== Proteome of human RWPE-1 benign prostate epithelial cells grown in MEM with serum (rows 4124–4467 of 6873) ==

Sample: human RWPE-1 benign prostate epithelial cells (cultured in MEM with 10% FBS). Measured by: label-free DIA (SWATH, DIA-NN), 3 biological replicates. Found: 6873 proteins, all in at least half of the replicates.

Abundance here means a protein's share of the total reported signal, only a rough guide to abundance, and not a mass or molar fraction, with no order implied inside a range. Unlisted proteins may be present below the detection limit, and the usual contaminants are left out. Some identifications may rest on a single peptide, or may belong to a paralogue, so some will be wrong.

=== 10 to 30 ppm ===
4-aminobutyrate aminotransferase, mitochondrial (ABAT); Glucosylceramide transporter ABCA12 (ABCA12); Mitochondrial potassium channel ATP-binding subunit (ABCB8); Phosphatidylserine lipase ABHD16A (ABHD16A); Short-chain specific acyl-CoA dehydrogenase, mitochondrial (ACADS); Acyl-coenzyme A thioesterase 11 (ACOT11); Gamma-adducin (ADD3); Adipogenesis regulatory factor (ADIRF); Beta-2 adrenergic receptor (ADRB2); ATPase family gene 2 protein homolog B (AFG2B); Kynurenine formamidase (AFMID); Arf-GAP with GTPase, ANK repeat and PH domain-containing protein 1 (AGAP1); Allograft inflammatory factor 1-like (AIF1L); A-kinase anchor protein 8 (AKAP8); Dol-P-Man:Man(7)GlcNAc(2)-PP-Dol alpha-1,6-mannosyltransferase (ALG12); Dolichyl pyrophosphate Man9GlcNAc2 alpha-1,3-glucosyltransferase (ALG6); Anaphase-promoting complex subunit 2 (ANAPC2); Anaphase-promoting complex subunit 5 (ANAPC5); Amyloid beta precursor protein binding family B member 2 (APBB2); Gamma-secretase subunit APH-1A (APH1A); Aprataxin and PNK-like factor (APLF); Cotranscriptional regulator ARB2A (ARB2A); Rho guanine nucleotide exchange factor 12 (ARHGEF12).
AT-rich interactive domain-containing protein 1B (ARID1B); E3 ubiquitin-protein ligase ARIH1 (ARIH1); Arrestin domain-containing protein 1 (ARRDC1); Arf-GAP with SH3 domain, ANK repeat and PH domain-containing protein 2 (ASAP2); Activating signal cointegrator 1 complex subunit 1 (ASCC1); Set1/Ash2 histone methyltransferase complex subunit ASH2 (ASH2L); Tether containing UBX domain for GLUT4 (ASPSCR1); Cysteine protease ATG4B (ATG4B); V-type proton ATPase subunit F (ATP6V1F); Beta-1,3-galactosyltransferase 6 (B3GALT6); Beta-1,4 N-acetylgalactosaminyltransferase 2 (B4GALNT2); B-cell receptor-associated protein 29 (BCAP29); BCAS3 microtubule associated cell migration factor (BCAS3); BET1 homolog (BET1); BH3-interacting domain death agonist (BID); BCL2/adenovirus E1B 19 kDa protein-interacting protein 2 (BNIP2); BLOC-1-related complex subunit 6 (BORCS6); Seipin (BSCL2); UPF0690 protein C1orf52 (C1orf52); Caldesmon (CALD1); Caspase recruitment domain-containing protein 19 (CARD19); Caveolin-2 (CAV2); E3 SUMO-protein ligase CBX4 (CBX4).
Chromobox protein homolog 8 (CBX8); G2/mitotic-specific cyclin-B1 (CCNB1); Cyclin-D1-binding protein 1 (CCNDBP1); Complement decay-accelerating factor (CD55); Lymphocyte function-associated antigen 3 (CD58); Mitochondrial tRNA methylthiotransferase CDK5RAP1 (CDK5RAP1); Cocaine esterase (CES2); Chromodomain-helicase-DNA-binding protein 3 (CHD3); Cytosolic iron-sulfur assembly component 2A (CIAO2A); Cytosolic iron-sulfur assembly component 3 (CIAO3); Calcium-activated chloride channel regulator 4 (CLCA4); H(+)/Cl(-) exchange transporter 7 (CLCN7); CAP-Gly domain-containing linker protein 2 (CLIP2); Ceroid-lipofuscinosis neuronal protein 6 (CLN6); COX assembly mitochondrial protein homolog (CMC1); Metal transporter CNNM3 (CNNM3); CCR4-NOT transcription complex subunit 7 (CNOT7); CCR4-NOT transcription complex subunit 8 (CNOT8); Collagen alpha-1(VII) chain (COL7A1); COMM domain-containing protein 1 (COMMD1); Protein CREG1 (CREG1); Cytokine receptor-like factor 3 (CRLF3); Quinone oxidoreductase (CRYZ).
Casein kinase I isoform gamma-3 (CSNK1G3); CTP synthase 2 (CTPS2); CTTNBP2 N-terminal-like protein (CTTNBP2NL); Cytochrome P450 20A1 (CYP20A1); Disheveled-associated activator of morphogenesis 1 (DAAM1); DDB1- and CUL4-associated factor 11 (DCAF11); Putative hydrolase DDAH2 (DDAH2); D-glutamate cyclase, mitochondrial (DGLUCY); Dihydroorotate dehydrogenase (quinone), mitochondrial (DHODH); Probable ATP-dependent RNA helicase DHX40 (DHX40); DNA methyltransferase 1-associated protein 1 (DMAP1); Deoxyribonuclease-2-alpha (DNASE2); 2-(3-amino-3-carboxypropyl)histidine synthase subunit 1 (DPH1); Kinetochore-associated protein DSN1 homolog (DSN1); Dystonin (DST); E3 ubiquitin-protein ligase DTX3L (DTX3L); Endothelin-converting enzyme 1 (ECE1); Enhancer of mRNA-decapping protein 3 (EDC3); Histone-lysine N-methyltransferase EHMT1 (EHMT1); RNA polymerase II elongation factor ELL (ELL); Very long chain fatty acid elongase 7 (ELOVL7); Ectonucleoside triphosphate diphosphohydrolase 2 (ENTPD2); Protein 4.1 (EPB41).
Epsin-1 (EPN1); Epsin-2 (EPN2); Electron transfer flavoprotein regulatory factor 1 (ETFRF1); Fumarylacetoacetase (FAH); Oxaloacetate tautomerase FAHD2A, mitochondrial (FAHD2A); Uncharacterized protein FAM241A (FAM241A); Protein FAM32A (FAM32A); Fibulin-1 (FBLN1); Ferrochelatase, mitochondrial (FECH); Tyrosine-protein kinase Fer (FER); Acidic fibroblast growth factor intracellular-binding protein (FIBP); FAD-dependent oxidoreductase domain-containing protein 1 (FOXRED1); 3-galactosyl-N-acetylglucosaminide 4-alpha-L-fucosyltransferase FUT3 (FUT3/FUT5); Transcriptional repressor p66-alpha (GATAD2A); Beta-1,3-galactosyl-O-glycosyl-glycoprotein beta-1,6-N-acetylglucosaminyltransferase (GCNT1); Ganglioside-induced differentiation-associated protein 2 (GDAP2); Gem-associated protein 2 (GEMIN2); Glucocorticoid modulatory element-binding protein 2 (GMEB2); Guanine nucleotide-binding protein-like 3-like protein (GNL3L); Golgin subfamily A member 3 (GOLGA3); Golgin subfamily A member 4 (GOLGA4); GPALPP motifs-containing protein 1 (GPALPP1); GPN-loop GTPase 1 (GPN1).
G protein pathway suppressor 2 (GPS2); Glycogen synthase kinase-3 alpha (GSK3A); Glutathione S-transferase C-terminal domain-containing protein (GSTCD); Glutathione S-transferase Mu 3 (GSTM3); General transcription factor IIH subunit 1 (GTF2H1); General transcription factor IIH subunit 4 (GTF2H4); GTP-binding protein 1 (GTPBP1); HAUS augmin-like complex subunit 7 (HAUS7); HCLS1-associated protein X-1 (HAX1); 5'-deoxynucleotidase HDDC2 (HDDC2); HEAT repeat-containing protein 5B (HEATR5B); Adenosine 5'-monophosphoramidase HINT3 (HINT3); Heparan sulfate 2-O-sulfotransferase 1 (HS2ST1); Putative heat shock protein HSP 90-beta 2 (HSP90AB2P); Protein-S-isoprenylcysteine O-methyltransferase (ICMT); Interferon-induced helicase C domain-containing protein 1 (IFIH1); Integrator complex subunit 10 (INTS10); Integrator complex subunit 5 (INTS5); Integrator complex subunit 7 (INTS7); Insulin receptor substrate 2 (IRS2); Iron-sulfur cluster assembly 2 homolog, mitochondrial (ISCA2); Inositol-trisphosphate 3-kinase C (ITPKC); Inositol 1,4,5-trisphosphate receptor-interacting protein (ITPRIP).
KN motif and ankyrin repeat domain-containing protein 2 (KANK2); Katanin p60 ATPase-containing subunit A1 (KATNA1); Uncharacterized protein KIAA2013 (KIAA2013); Kinesin-like protein KIF1B (KIF1B); Kinesin-like protein KIF2C (KIF2C); Kinesin-like protein KIF3B (KIF3B); Krueppel-like factor 5 (KLF5); Dolichyl-diphosphooligosaccharide--protein glycosyltransferase subunit KCP2 (KRTCAP2); Protein KTI12 homolog (KTI12); Leucine--tRNA ligase, mitochondrial (LARS2); LETM1 domain-containing protein 1 (LETMD1); Galectin-8 (LGALS8); DNA ligase 4 (LIG4); Lethal(2) giant larvae protein homolog 1 (LLGL1); Lon protease homolog 2, peroxisomal (LONP2); Protein LRATD2 (LRATD2); E3 ubiquitin-protein ligase listerin (LTN1); Cell growth-regulating nucleolar protein (LYAR); E3 ubiquitin-protein transferase MAEA (MAEA); Mitochondrial assembly of ribosomal large subunit protein 1 (MALSU1); Lysosomal alpha-mannosidase (MAN2B1); MAP7 domain-containing protein 2 (MAP7D2); MAP/microtubule affinity-regulating kinase 3 (MARK3).
MARVEL domain-containing protein 2 (MARVELD2); Methyl-CpG-binding domain protein 3 (MBD3); Colorectal mutant cancer protein (MCC); Mediator of RNA polymerase II transcription subunit 1 (MED1); Mediator of RNA polymerase II transcription subunit 18 (MED18); Mediator of RNA polymerase II transcription subunit 20 (MED20); Mediator of RNA polymerase II transcription subunit 23 (MED23); Ribosome assembly protein METTL17, mitochondrial (METTL17); N(6)-adenosine-methyltransferase catalytic subunit METTL3 (METTL3); rRNA N(6)-adenosine-methyltransferase METTL5 (METTL5); Mitofusin-1 (MFN1); Malonyl-CoA decarboxylase, mitochondrial (MLYCD); Multiple myeloma tumor-associated protein 2 (MMTAG2); Mpv17-like protein 2 (MPV17L2); Myelin protein zero-like protein 2 (MPZL2); Protein misato homolog 1 (MSTO1); Mitochondrial amidoxime reducing component 2 (MTARC2); NEDD4-binding protein 1 (N4BP1); Glutamine-dependent NAD(+) synthetase (NADSYN1); N-acylneuraminate-9-phosphatase (NANP); Nuclear receptor coactivator 2 (NCOA2); Nuclear receptor coactivator 3 (NCOA3); NADH dehydrogenase [ubiquinone] 1 beta subcomplex subunit 6 (NDUFB6).
Adaptin ear-binding coat-associated protein 1 (NECAP1); Ribosome quality control complex subunit NEMF (NEMF); Sialidase-1 (NEU1); NFATC2-interacting protein (NFATC2IP); NF-kappa-B inhibitor beta (NFKBIB); Peptide-N(4)-(N-acetyl-beta-glucosaminyl)asparagine amidase (NGLY1); NLR family member X1 (NLRX1); Nitric oxide-associated protein 1 (NOA1); Nucleolar protein 11 (NOL11); E3 SUMO-protein ligase NSE2 (NSMCE2); 5-cytosine rRNA methyltransferase NSUN4 (NSUN4); 7-methylguanosine phosphate-specific 5'-nucleotidase (NT5C3B); Nucleoside diphosphate-linked moiety X motif 6 (NUDT6); Nuclear valosin-containing protein-like (NVL); ADP-ribose glycohydrolase OARD1 (OARD1); Osteopetrosis-associated transmembrane protein 1 (OSTM1); Palladin (PALLD); Probable proline--tRNA ligase, mitochondrial (PARS2); InaD-like protein (PATJ); Protein disulfide-isomerase A5 (PDIA5); Peroxisomal trans-2-enoyl-CoA reductase (PECR); Geranylgeranyl transferase type-1 subunit beta (PGGT1B); Phosphatase and actin regulator 4 (PHACTR4).
Phagosome assembly factor 1 (PHAF1); Pleckstrin homology-like domain family A member 2 (PHLDA2); Phosphatidylinositol 4-phosphate 3-kinase C2 domain-containing subunit alpha (PIK3C2A); Phosphatidylinositol 3-kinase catalytic subunit type 3 (PIK3C3); Pirin (PIR); Serine/threonine-protein kinase N1 (PKN1); Pleckstrin homology domain-containing family G member 3 (PLEKHG3); Plasminogen receptor (KT) (PLGRKT); Phospholipid phosphatase 2 (PLPP2); Calcium-independent phospholipase A2-gamma (PNPLA8); Protein POF1B (POF1B); DNA polymerase delta subunit 3 (POLD3); DNA polymerase subunit gamma-1 (POLG); DNA-directed RNA polymerase II subunit GRINL1A (POLR2M); DNA-directed RNA polymerase III subunit RPC2 (POLR3B); DNA-directed RNA polymerase III subunit RPC5 (POLR3E); Ribonuclease P/MRP protein subunit POP5 (POP5); Protein phosphatase PTC7 homolog (PPTC7); DNA primase large subunit (PRIM2); Pre-mRNA-splicing factor 18 (PRPF18); Protein tyrosine phosphatase type IVA 1 (PTP4A1); Pseudouridine-5'-phosphatase (PUDP); Glycogen phosphorylase, muscle form (PYGM).
Glutaminyl-peptide cyclotransferase-like protein (QPCTL); Transcriptional regulator QRICH1 (QRICH1); Rab9 effector protein with kelch motifs (RABEPK); Ral GTPase-activating protein subunit beta (RALGAPB); Ribokinase (RBKS); RNA-binding protein 33 (RBM33); RNA-binding motif, single-stranded-interacting protein 1 (RBMS1); Reticulocalbin-2 (RCN2); REST corepressor 3 (RCOR3); Receptor expression-enhancing protein 4 (REEP4); Reticulophagy regulator 3 (RETREG3); MHC class II regulatory factor RFX1 (RFX1); Rho-related GTP-binding protein RhoF (RHOF); Telomere-associated protein RIF1 (RIF1); Ras and Rab interactor 2 (RIN2); Serine/threonine-protein kinase RIO2 (RIOK2); E3 ubiquitin-protein transferase RMND5A (RMND5A); Ribonuclease H2 subunit B (RNASEH2B); Large ribosomal subunit protein eL37 (RPL37); Lysine-specific demethylase 9 (RSBN1); RUN and FYVE domain-containing protein 2 (RUFY2); Protein S100-A4 (S100A4); Sterile alpha motif domain-containing protein 1 (SAMD1).
Splicing factor, arginine/serine-rich 19 (SCAF1); Protein SCAF11 (SCAF11); Sciellin (SCEL); Selenocysteine lyase (SCLY); Secernin-3 (SCRN3); 45 kDa calcium-binding protein (SDF4); Protein sel-1 homolog 1 (SEL1L); Semaphorin-3C (SEMA3C); Splicing factor 3B subunit 5 (SF3B5); Vesicle transport protein SFT2C (SFT2D3); Sphingosine-1-phosphate phosphatase 1 (SGPP1); SH2 domain-containing protein 3A (SH2D3A); SH3 domain-binding protein 4 (SH3BP4); Solute carrier family 25 member 16 (SLC25A16); Peroxisomal membrane protein PMP34 (SLC25A17); CMP-sialic acid transporter (SLC35A1); Solute carrier family 49 member 4 (SLC49A4); Sodium/hydrogen exchanger 7 (SLC9A7); Ribosome biogenesis protein SLX9 homolog (SLX9); SWI/SNF-related matrix-associated actin-dependent regulator of chromatin subfamily A member 2 (SMARCA2); Histone-lysine N-methyltransferase SMYD3 (SMYD3); Sterol O-acyltransferase 1 (SOAT1); Transcription factor SOX-15 (SOX15).
Cytospin-B (SPECC1); Mitochondrial inner membrane m-AAA protease component paraplegin (SPG7); Signal peptide peptidase-like 2A (SPPL2A); Squalene monooxygenase (SQLE); STARD3 N-terminal-like protein (STARD3NL); Signal transducer and activator of transcription 5B (STAT5B); Serine/threonine-protein kinase 17A (STK17A); Sin3 histone deacetylase corepressor complex component SDS3 (SUDS3); Sulfite oxidase, mitochondrial (SUOX); Supervillin (SVIL); Transcription initiation factor TFIID subunit 5 (TAF5); TBC1 domain family member 10B (TBC1D10B); TBC1 domain family member 4 (TBC1D4); TBC1 domain family member 5 (TBC1D5); Serine/threonine-protein kinase TBK1 (TBK1); TATA box-binding protein-like 1 (TBPL1); Transcription elongation factor A protein-like 3 (TCEAL3); Thrombospondin-1 (THBS1); tRNA (guanine(6)-N(2))-methyltransferase THUMP3 (THUMPD3); Complex I assembly factor TIMMDC1, mitochondrial (TIMMDC1); Toll-like receptor 3 (TLR3); Transmembrane 7 superfamily member 3 (TM7SF3); Bax inhibitor 1 (TMBIM6).
Protein TMED8 (TMED8); Transmembrane protein 101 (TMEM101); Transmembrane protein 223 (TMEM223); Protein O-mannosyl-transferase TMTC3 (TMTC3); Tumor necrosis factor alpha-induced protein 2 (TNFAIP2); Mitochondrial import receptor subunit TOM40B (TOMM40L); DNA topoisomerase 3-alpha (TOP3A); Tumor necrosis factor receptor type 1-associated DEATH domain protein (TRADD); Trafficking protein particle complex subunit 6B (TRAPPC6B); E3 ubiquitin-protein ligase TRIM33 (TRIM33); tRNA (adenine(58)-N(1))-methyltransferase catalytic subunit TRMT61A (TRMT61A); Tuberin (TSC2); tRNA-splicing endonuclease subunit Sen54 (TSEN54); Tetraspanin-13 (TSPAN13/TSPAN31); TELO2-interacting protein 2 (TTI2); Dolichyl-diphosphooligosaccharide--protein glycosyltransferase subunit TUSC3 (TUSC3); Thioredoxin reductase 2, mitochondrial (TXNRD2); Peroxisomal leader peptide-processing protease (TYSND1); Ubiquitin-conjugating enzyme E2 B (UBE2B); E3 ubiquitin-protein ligase UBR1 (UBR1); Protein unc-119 homolog B (UNC119B); Regulator of nonsense transcripts 3B (UPF3B); Vesicle transport protein USE1 (USE1).
Ubiquitin carboxyl-terminal hydrolase 19 (USP19); Ubiquitin carboxyl-terminal hydrolase 4 (USP4); U3 small nucleolar RNA-associated protein 15 homolog (UTP15); Guanine nucleotide exchange factor VAV2 (VAV2); Vacuolar protein sorting-associated protein 26B (VPS26B); Vacuolar protein sorting-associated protein 53 homolog (VPS53); WD repeat-containing protein 37 (WDR37); WD repeat-containing protein 74 (WDR74); WD repeat domain phosphoinositide-interacting protein 2 (WIPI2); Exportin-4 (XPO4); Exportin-6 (XPO6); 5'-3' exoribonuclease 1 (XRN1); Protein YIF1B (YIF1B); Protein YIPF1 (YIPF1); Zinc finger CCCH domain-containing protein 4 (ZC3H4); E3 ubiquitin-protein ligase ZFP91 (ZFP91); Zinc finger matrin-type protein 2 (ZMAT2); Zinc finger MYM-type protein 2 (ZMYM2); Zinc finger protein 318 (ZNF318); Zinc finger protein 592 (ZNF592); E3 ubiquitin-protein ligase ZNRF2 (ZNRF2); Zinc finger protein ZPR1 (ZPR1).